Title: WDR3, WD repeat domain 3 in Bos taurus [E1BM03]

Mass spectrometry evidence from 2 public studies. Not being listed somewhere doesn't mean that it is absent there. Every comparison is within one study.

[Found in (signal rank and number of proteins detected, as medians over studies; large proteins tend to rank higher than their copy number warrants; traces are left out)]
- myoblasts: no. 1400 of 4800 (1 study)
- MDBK cells (Bos taurus with Caprine alphaherpesvirus 1): no. 1300 of 3100 (1 study)
- MDBK cells: no. 1300 of 3100 (1 study)

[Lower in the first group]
- primary bovine myoblast lines derived from skeletal muscle and expanded in culture | conventional differentiation medium vs undifferentiated myoblasts in myoblast medium | 1.8× (n=2)